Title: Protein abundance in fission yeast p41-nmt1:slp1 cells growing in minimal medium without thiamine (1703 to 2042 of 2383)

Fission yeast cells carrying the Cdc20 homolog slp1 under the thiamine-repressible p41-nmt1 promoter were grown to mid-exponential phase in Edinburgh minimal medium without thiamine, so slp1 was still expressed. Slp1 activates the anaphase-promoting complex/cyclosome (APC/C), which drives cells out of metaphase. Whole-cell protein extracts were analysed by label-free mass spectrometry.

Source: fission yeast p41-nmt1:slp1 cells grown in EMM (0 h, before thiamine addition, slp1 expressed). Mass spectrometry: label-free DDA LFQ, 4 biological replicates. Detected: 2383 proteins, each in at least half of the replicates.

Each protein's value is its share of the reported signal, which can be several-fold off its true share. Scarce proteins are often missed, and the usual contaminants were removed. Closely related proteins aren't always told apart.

rank	gene name	description	abundance (ppm)
1703	atp19	ATP synthase subunit K, mitochondrial	23
1704	prp5	Pre-mRNA-splicing factor prp5	23
1705	prp10	U2 snRNP component prp10	23
1706	SPAC56E4.07	Uncharacterized N-acetyltransferase C56E4.07	23
1707	ino80	Chromatin-remodeling ATPase INO80	23
1708	ppk11	Serine/threonine-protein kinase ppk11	23
1709	med27	Mediator of RNA polymerase II transcription subunit 27	23
1710	coq3	Ubiquinone biosynthesis O-methyltransferase, mitochondrial	22
1711	chr3	Chitin synthase regulatory factor 3	22
1712	nus1	Dehydrodolichyl diphosphate synthase complex subunit nus1	22
1713	ppk21	Serine/threonine-protein kinase ppk21	22
1714	ucp7	UBA domain-containing protein 7	22
1715	tim50	Mitochondrial import inner membrane translocase subunit tim50	22
1716	nhp2	H/ACA ribonucleoprotein complex subunit nhp2	22
1717	vcx1	Vacuolar calcium ion transporter	22
1718	top1	DNA topoisomerase 1	22
1719	oxa101	Mitochondrial inner membrane protein oxa1-1	22
1720	vps52	Vacuolar protein sorting-associated protein 52	22
1721	spb1	AdoMet-dependent rRNA methyltransferase spb1	22
1722	plg7	Putative phospholipase A2	22
1723	rrp40	Exosome complex component rrp40	22
1724	SPAC328.09	Probable mitochondrial 2-oxodicarboxylate carrier	22
1725	SPCC1235.01	Uncharacterized protein C1235.01	22
1726	SPCC126.11c	Uncharacterized RNA-binding protein C126.11c	22
1727	SPCC1442.03	Uncharacterized mitochondrial carrier C1442.03	22
1728	SPCC757.05c	Peptidase M20 domain-containing protein C757.05c	22
1729	ucp6	UBA domain-containing protein 6	22
1730	mrps9	Small ribosomal subunit protein uS9m	22
1731	bdf1	SWR1 complex bromodomain subunit bdf1	22
1732	lsm5	LSM complex subunit lsm5	22
1733	bet3	Transport protein particle subunit bet3	22
1734	SPBC651.09c	RNA polymerase-associated protein C651.09c	22
1735	SPAC25G10.01	Uncharacterized RNA-binding protein C25G10.01	22
1736	SPAC2E1P5.05	Uncharacterized WD repeat-containing protein C2E1P5.05	22
1737	svf2	Survival factor 2	22
1738	SPBC16E9.10c	Uncharacterized AAA domain-containing protein C16E9.10c	21
1739	SPAC1F12.04c	Uncharacterized protein C1F12.04c	21
1740	SPBC26H8.12	Putative holocytochrome-c synthase	21
1741	SPBC3B8.04c	Uncharacterized transporter C3B8.04c	21
1742	SPBC1861.05	Pseudouridine-metabolizing bifunctional protein C1861.05	21
1743	cul1	Cullin-1	21
1744	mrpl17	Large ribosomal subunit protein mL46	21
1745	SPAC2G11.09	Calcium permeable stress-gated cation channel 1	21
1746	pck1	Protein kinase C-like 1	21
1747	stp1	Low molecular weight phosphotyrosine protein phosphatase	21
1748	apm3	AP-3 complex subunit mu	21
1749	SPAC22F3.15	Uncharacterized protein C22F3.15	21
1750	atp12	Protein atp12, mitochondrial	21
1751	SPCC1393.09c	RWD domain-containing protein C1393.09c	21
1752	dcn1	Defective in cullin neddylation protein 1	21
1753	grc3	Polynucleotide 5'-hydroxyl-kinase grc3	21
1754	ptr2	Probable peptide transporter ptr2	21
1755	fzo1	Transmembrane GTPase fzo1	21
1756	SPAC25B8.09	Uncharacterized methyltransferase C25B8.09	21
1757	ivn1	Phospholipid-transporting ATPase accessory subunit ivn1	21
1758	SPBC1683.03c	Uncharacterized MFS-type transporter C1683.03c	21
1759	SPBC29A10.12	Coiled-coil domain-containing protein 124 homolog	21
1760	amk2	5'-AMP-activated protein kinase subunit beta	21
1761	cox20	Cytochrome c oxidase assembly protein cox20, mitochondrial	21
1762	mak1	Peroxide stress-activated histidine kinase mak1	21
1763	sdc1	Set1 complex component sdc1	21
1764	rix1	Pre-rRNA-processing protein rix1	21
1765	gsk31	Protein kinase gsk31	21
1766	oct1	Mitochondrial intermediate peptidase	20
1767	SPAPB24D3.06c	UPF0613 protein PB24D3.06c	20
1768	rpn1301	Proteasomal ubiquitin receptor ADRM1 homolog rpn1301	20
1769	msh2	DNA mismatch repair protein msh2	20
1770	srp14	Signal recognition particle subunit srp14	20
1771	SPCC1281.03c	ER membrane protein complex subunit 4	20
1772	cwf17	Pre-mRNA-splicing factor cwf17	20
1773	abp1	ARS-binding protein 1	20
1774	SPBC16D10.01c	Probable assembly chaperone of rpl4	20
1775	npl4	Nuclear protein localization protein 4	20
1776	nop9	Nucleolar protein 9	20
1777	SPBC365.11	GRIP and coiled-coil domain-containing protein C365.11	20
1778	SPAC17A2.14	Putative metal ion transporter C17A12.14	20
1779	SPAC22A12.14c	BSD domain-containing protein C22A12.14c	20
1780	gmh2	Probable alpha-1,2-galactosyltransferase gmh2	20
1781	taf12	SAGA complex/transcription factor TFIID complex subunit Taf12	20
1782	trm82	tRNA (guanine-N(7)-)-methyltransferase non-catalytic subunit trm82	20
1783	bpb1	Branchpoint-bridging protein	20
1784	ssn6	General transcriptional corepressor ssn6	20
1785	cca1	tRNA nucleotidyltransferase cca1	20
1786	mnh1	Protein mago nashi homolog	20
1787	seh1	Nucleoporin seh1	20
1788	ssu72	RNA polymerase II subunit A C-terminal domain phosphatase ssu72	20
1789	svp26	Protein svp26	20
1790	urm1	Ubiquitin-related modifier 1	20
1791	csh3	Protein csh3	20
1792	blt1	Mitosis inducer protein blt1	20
1793	ubp3	Probable ubiquitin carboxyl-terminal hydrolase 3	20
1794	sdh4	Succinate dehydrogenase [ubiquinone] cytochrome b small subunit, mitochondrial	20
1795	alp14	Spindle pole body component alp14	20
1796	rpc1	DNA-directed RNA polymerase III subunit rpc1	20
1797	ayr1	NADPH-dependent 1-acyldihydroxyacetone phosphate reductase	20
1798	pan2	PAN2-PAN3 deadenylation complex catalytic subunit pan2	19
1799	pst3	Paired amphipathic helix protein pst3	19
1800	msa1	Multicopy suppressor of sporulation protein msa1	19
1801	SPAC17A5.08	Uncharacterized membrane protein C17A5.08	19
1802	pin1	Peptidyl-prolyl cis-trans isomerase pin1	19
1803	rng2	Ras GTPase-activating-like protein rng2	19
1804	ard1	N-terminal acetyltransferase A complex catalytic subunit ard1	19
1805	pam18	Mitochondrial import inner membrane translocase subunit tim14	19
1806	rsd1	RNA-binding protein rsd1	19
1807	rio1	Serine/threonine-protein kinase rio1	19
1808	ggt1	Glutathione hydrolase proenzyme 1	19
1809	rgf3	Rho1 guanine nucleotide exchange factor 3	19
1810	SPBC15C4.04c	Uncharacterized amino-acid permease C15C4.04c	19
1811	SPBC17G9.12c	CTO1 family protein C17G9.12c	19
1812	pex14	Peroxisomal membrane protein pex14	19
1813	taf5	SAGA complex/transcription factor TFIID complex subunit Taf5	19
1814	mtx1	Metaxin-1	19
1815	SPAC17H9.07	Uncharacterized protein C17H9.07	19
1816	SPAC630.12	Uncharacterized protein C630.12	19
1817	lcb4	Sphingoid long chain base kinase 4	19
1818	cbp3	CBP3-like protein	19
1819	erg24	Delta(14)-sterol reductase erg24	19
1820	SPAC688.07c	Uncharacterized protein C688.07c	19
1821	rsc9	Chromatin structure-remodeling complex subunit rsc9	19
1822	hrb1	Serine/arginine (SR)-type shuttling mRNA binding protein	19
1823	avt3	Vacuolar amino acid transporter 3	19
1824	SPBC1289.13c	Uncharacterized alpha-1,2-galactosyltransferase C1289.13c	19
1825	pck2	Protein kinase C-like 2	19
1826	ale1	Lysophospholipid acyltransferase	19
1827	mak5	ATP-dependent RNA helicase mak5	19
1828	zng1	Zinc-regulated GTPase metalloprotein activator 1	19
1829	SPAC24B11.05	Uncharacterized protein C24B11.05	19
1830	fnx1	Multidrug resistance protein fnx1	19
1831	SPBC215.06c	UPF0743 protein C215.06c	18
1832	uba4	Adenylyltransferase and sulfurtransferase uba4	18
1833	cyp9	Peptidyl-prolyl cis-trans isomerase 9	18
1834	taf2	Transcription initiation factor TFIID subunit 2	18
1835	SPBC146.08c	S1-like domain-containing protein C146.08c	18
1836	SPAC23H3.15c	Uncharacterized protein C23H3.15c	18
1837	spp2	DNA primase large subunit	18
1838	ncs1	Calcium-binding protein NCS-1	18
1839	mud1	UBA domain-containing protein Mud1	18
1840	rok1	ATP-dependent RNA helicase rok1	18
1841	mia40	Mitochondrial intermembrane space import and assembly protein 40	18
1842	ugo1	Mitochondrial fusion and transport protein ugo1	18
1843	lsm8	LSM2-LSM8 complex subunit lsm8	18
1844	ade5	Phosphoribosylglycinamide formyltransferase	18
1845	tom5	Mitochondrial import receptor subunit tom5	18
1846	alg8	Dolichyl pyrophosphate Glc1Man9GlcNAc2 alpha-1,3-glucosyltransferase	18
1847	taf9	SAGA complex/transcription factor TFIID complex subunit Taf9	18
1848	nas2	Probable 26S proteasome regulatory subunit p27	18
1849	trm9	tRNA (carboxymethyluridine(34)-5-O)-methyltransferase	18
1850	SPBC16E9.02c	CUE domain-containing protein 5	18
1851	ppk38	Protein kinase domain-containing protein ppk38	18
1852	ppk5	Serine/threonine-protein kinase ppk5	18
1853	tyw1	S-adenosyl-L-methionine-dependent tRNA 4-demethylwyosine synthase	18
1854	arh1	Probable NADPH:adrenodoxin oxidoreductase, mitochondrial	18
1855	bos1	Protein transport protein bos1	18
1856	ypp1	Putative cargo-transport protein ypp1	18
1857	rrp15	Ribosomal RNA-processing protein 15	18
1858	SPBC29A3.07c	Splicing factor 3B subunit 6-like protein	18
1859	SPBC23E6.01c	Uncharacterized RNA-binding protein C23E6.01c	18
1860	mrpl1	Large ribosomal subunit protein uL1m	18
1861	rrp45	Exosome complex component rrp45	18
1862	fap1	L-pipecolate oxidase	18
1863	vps53	Vacuolar protein sorting-associated protein 53	18
1864	fis1	Mitochondrial fission 1 protein	17
1865	prp22	Pre-mRNA-splicing factor ATP-dependent RNA helicase prp22	17
1866	sap145	Pre-mRNA-splicing factor sap145	17
1867	SPAC644.16	Uncharacterized RNA-binding protein C644.16	17
1868	rad2	Flap endonuclease 1	17
1869	nnt1	Protein N-terminal and lysine N-methyltransferase efm7	17
1870	SPCC1840.07c	Uncharacterized protein C1840.07c	17
1871	mrpl10	Large ribosomal subunit protein uL15m	17
1872	fap7	Adenylate kinase isoenzyme 6 homolog	17
1873	SPCC74.02c	Cleavage and polyadenylation factor complex subunit C74.02c	17
1874	pch1	Cyclin pch1	17
1875	SPAC1A6.02	Uncharacterized WD repeat-containing protein C1A6.02	17
1876	arp9	SWI/SNF and RSC complexes subunit arp9	17
1877	SPCC14G10.02	Uncharacterized protein C14G10.02	17
1878	SPBC18A7.01	Uncharacterized peptidase C18A7.01	17
1879	ubc14	Ubiquitin-conjugating enzyme E2 14	17
1880	trm5	tRNA (guanine(37)-N(1))-methyltransferase	17
1881	SPAC13G7.12c	Choline kinase	17
1882	SPAC3G9.11c	Putative pyruvate decarboxylase C3G9.11c	17
1883	sid4	Septation initiation protein sid4	17
1884	SPBC1773.17c	Putative 2-hydroxyacid dehydrogenase C1773.17c	17
1885	SPAPB1A10.13	Uncharacterized protein PB1A10.13	17
1886	mug191	Meiotically up-regulated gene 191 protein	17
1887	mxr1	Probable peptide methionine sulfoxide reductase	17
1888	ain1	Alpha-actinin-like protein 1	17
1889	get1	Protein get1	17
1890	psm1	Structural maintenance of chromosomes protein 1	17
1891	SPAC1B9.03c	Brix domain-containing protein C1B9.03c	17
1892	rsc4	Chromatin structure-remodeling complex subunit rsc4	17
1893	SPAC13C5.04	Putative glutamine amidotransferase-like protein C13C5.04	17
1894	rcd1	Cell differentiation protein rcd1	17
1895	SPAC144.17c	Putative 6-phosphofructo-2-kinase/fructose-2,6-bisphosphatase C144.17c	17
1896	rex2	Probable oligoribonuclease	17
1897	SPAC13C5.05c	Phosphoacetylglucosamine mutase 1	17
1898	nob1	20S-pre-rRNA D-site endonuclease nob1	16
1899	SPBC32H8.05	UPF0642 protein C32H8.05	16
1900	ned1	Nuclear elongation and deformation protein 1	16
1901	sap49	Spliceosome-associated protein 49	16
1902	yip5	Protein YIP5	16
1903	vps16	Probable vacuolar protein sorting-associated protein 16 homolog	16
1904	sec1	Protein transport protein sec1	16
1905	ipk1	Inositol-pentakisphosphate 2-kinase	16
1906	csl4	Exosome complex component csl4	16
1907	SPBC713.09	Uncharacterized protein C713.09	16
1908	SPAC589.09	CRAL-TRIO domain-containing protein C589.09, mitochondrial	16
1909	mcm6	DNA replication licensing factor mcm6	16
1910	tip41	Type 2A phosphatase activator tip41	16
1911	ltv1	Protein LTV1	16
1912	SPBC1711.03	ER membrane protein complex subunit 3	16
1913	SPCC4G3.13c	CUE domain-containing protein 4, mitochondrial	16
1914	SPBC29A10.17	Uncharacterized protein C29A10.17	16
1915	SPAC17G8.02	Uncharacterized protein C17G8.02	16
1916	SPBC2A9.02	Uncharacterized protein C2A9.02	16
1917	nam9	Small ribosomal subunit protein uS4m	16
1918	SPAC644.09	Pyridoxal phosphate homeostasis protein	16
1919	SPCC63.03	Uncharacterized J domain-containing protein C63.03	16
1920	ypt71	Ypt/Rab-type GTPase ypt71	16
1921	bun107	UBP9-binding protein bun107	16
1922	SPAC2C4.05	Uncharacterized protein C2C4.05	16
1923	pgt1	Glutathione transporter 1	16
1924	wsp1	Actin-binding protein wsp1	16
1925	SPCC1450.03	Uncharacterized protein C1450.03	16
1926	mrpl9	Large ribosomal subunit protein uL3m	16
1927	ppk32	Protein kinase domain-containing protein ppk32	16
1928	rrp7	Ribosomal RNA-processing protein 7	16
1929	SPBC119.09c	Uncharacterized protein C119.09c	16
1930	git7	Glucose-insensitive transcription protein 7	16
1931	are2	Probable sterol O-acyltransferase 2	16
1932	vps33	Vacuolar protein sorting-associated protein 33	16
1933	kti12	Protein kti12	16
1934	fep1	Iron-sensing transcriptional repressor	15
1935	rrd2	Serine/threonine-protein phosphatase 2A activator 2	15
1936	rsm24	Small ribosomal subunit protein mS35	15
1937	SPAC8E11.01c	Putative invertase	15
1938	sfp47	Ubp4-interactor sfp47	15
1939	rlp24	Ribosome biogenesis protein rlp24	15
1940	sap114	Pre-mRNA-splicing factor sap114	15
1941	mex67	mRNA export factor mex67	15
1942	hba1	Brefeldin A resistance protein	15
1943	SPAC824.09c	Uncharacterized protein C824.09c	15
1944	rpc37	DNA-directed RNA polymerase III subunit rpc5	15
1945	rml2	Large ribosomal subunit protein uL2m	15
1946	mrpl7	Large ribosomal subunit protein uL5m	15
1947	rgf1	Rho1 guanine nucleotide exchange factor 1	15
1948	SPAC1039.02	Uncharacterized protein C1039.02	15
1949	cdc13	G2/mitotic-specific cyclin cdc13	15
1950	ubx4	UBX domain-containing protein 4	15
1951	trl1	tRNA ligase 1	15
1952	SPBC1709.16c	4,5-DOPA dioxygenase extradiol-like protein	15
1953	SPAC1F12.10c	Uncharacterized protein C1F12.10c	15
1954	rpc25	DNA-directed RNA polymerase III subunit rpc8	15
1955	cip1	RNA-binding post-transcriptional regulator cip1	15
1956	SPAC1639.01c	Putative fatty acid elongase 2	15
1957	rsc1	Chromatin structure-remodeling complex subunit rsc1	15
1958	vps17	Vacuolar protein sorting-associated protein 17	15
1959	SPBC15C4.05	Uncharacterized helicase C15C4.05	15
1960	trm140	tRNA N(3)-methylcytidine methyltransferase trm140	15
1961	urb2	Probable nucleolar pre-ribosomal-associated protein 2	15
1962	aur1	Inositol phosphorylceramide synthase catalytic subunit aur1	15
1963	pct1	mRNA-capping enzyme subunit beta	15
1964	SPBC1E8.02	Uncharacterized ubiquitin-like protein C1E8.02	15
1965	SPCC285.05	Probable purine nucleoside permease C285.05	15
1966	SPBC4C3.09	Uncharacterized protein C4C3.09	15
1967	ppn1	Endopolyphosphatase	15
1968	SPAC22F8.04	Uncharacterized transporter C22F8.04	15
1969	nbp35	Cytosolic Fe-S cluster assembly factor nbp35	15
1970	ubr11	E3 ubiquitin-protein ligase ubr11	15
1971	SPBC1604.12	Uncharacterized protein C1604.12	15
1972	dcp1	mRNA-decapping enzyme subunit 1	14
1973	ptp4	CTP-dependent diacylglycerol kinase 1	14
1974	tlg1	t-SNARE affecting a late Golgi compartment protein 1	14
1975	mfs1	Phenylalanine--tRNA ligase, mitochondrial	14
1976	pha2	Putative prephenate dehydratase	14
1977	SPCC24B10.10c	Uncharacterized AAA domain-containing protein C24B10.10c	14
1978	SPBC365.04c	Uncharacterized RNA-binding protein C365.04c	14
1979	SPAC823.11	Dihydrosphingosine 1-phosphate phosphatase C823.11	14
1980	spn4	Septin homolog spn4	14
1981	hap5	Transcriptional activator hap5	14
1982	SPAC12G12.11c	Uncharacterized protein C12G12.11c	14
1983	dap1	Cytochrome P450 regulator dap1	14
1984	SPBC25B2.10	Universal stress protein A family protein C25B2.10	14
1985	SPCC126.12	Protein NIF3 homolog	14
1986	SPAC1D4.02c	Uncharacterized protein C1D4.02c	14
1987	SPAC1296.01c	Phosphoacetylglucosamine mutase 2	14
1988	rdp1	Transcriptional activator protein rdp1	14
1989	vps10	Vacuolar protein sorting/targeting protein 10	14
1990	SPAC1B3.09c	Uncharacterized NOC2 family protein C1B3.09c	14
1991	taf10	SAGA complex/transcription factor TFIID complex subunit Taf10	14
1992	pac2	cAMP-independent regulatory protein pac2	14
1993	bzz1	Protein BZZ1	14
1994	SPBC3B8.08	Uncharacterized protein C3B8.8	14
1995	SPCC757.15	Uncharacterized membrane protein C757.15	14
1996	spg1	Septum-promoting GTP-binding protein 1	14
1997	naa20	N-terminal acetyltransferase B complex catalytic subunit naa20	14
1998	hat1	Histone acetyltransferase type B catalytic subunit	14
1999	usp106	U1 snRNP-associated protein usp106	14
2000	SPCC18B5.05c	Putative hydroxymethylpyrimidine/phosphomethylpyrimidine kinase C18B5.05c	14
2001	smb1	Small nuclear ribonucleoprotein-associated protein B	14
2002	sst4	Vacuolar protein sorting-associated protein 27	14
2003	nup40	Nucleoporin nup40	14
2004	ccq1	Coiled-coil quantitatively-enriched protein 1	14
2005	brl2	E3 ubiquitin-protein ligase brl2	14
2006	ckb2	Casein kinase II subunit beta-2	14
2007	bud23	18S rRNA (guanine-N(7))-methyltransferase bud23	14
2008	fit1	Acyl-coenzyme A diphosphatase fit1	14
2009	utp16	U3 small nucleolar RNA-associated protein 16	14
2010	mlo2	Protein mlo2	14
2011	SPAP8A3.11c	Uncharacterized GTP-binding protein P8A3.11c, mitochondrial	13
2012	SPCP1E11.10	Ankyrin repeat-containing protein P1E11.10	13
2013	hus5	SUMO-conjugating enzyme ubc9	13
2014	ppk15	Serine/threonine-protein kinase ppk15	13
2015	vti1	Vesicle transport v-SNARE protein vti1	13
2016	aca1	N-acetyltransferase aca1	13
2017	toa2	Transcription initiation factor IIA subunit 2	13
2018	SPAC7D4.05	Putative uncharacterized hydrolase C7D4.05	13
2019	ppm1	Leucine carboxyl methyltransferase 1	13
2020	sna41	Cell division control protein 45 homolog	13
2021	snf7	Vacuolar-sorting protein snf7	13
2022	dea2	Adenine deaminase	13
2023	vps24	Vacuolar protein sorting-associated protein 24	13
2024	sua5	Threonylcarbamoyl-AMP synthase	13
2025	pub3	E3 ubiquitin-protein ligase pub3	13
2026	cog6	Conserved oligomeric Golgi complex subunit 6	13
2027	pi053	Probable transcriptional regulatory protein C8D2.12c	13
2028	pi030	Uncharacterized protein C691.05c	13
2029	pam16	Mitochondrial import inner membrane translocase subunit tim16	13
2030	crb3	Pre-rRNA-processing protein crb3/ipi3	13
2031	spt4	Transcription elongation factor spt4	13
2032	rpa12	DNA-directed RNA polymerase I subunit RPA12	13
2033	SPAC9E9.15	Uncharacterized protein C9E9.15	13
2034	cnd3	Condensin complex subunit 3	13
2035	ely5	Uncharacterized protein ely5	13
2036	sec22	Protein transport protein sec22	13
2037	SPCC1223.01	E3 ubiquitin-protein ligase hel2	13
2038	grx2	Glutaredoxin-2	13
2039	snx3	Sorting nexin-3	13
2040	rrp8	25S rRNA (adenine(645)-N(1))-methyltransferase	13
2041	SPAC3A12.04c	Probable ribonuclease P protein subunit 3	13
2042	taf4	Transcription initiation factor TFIID subunit 4	13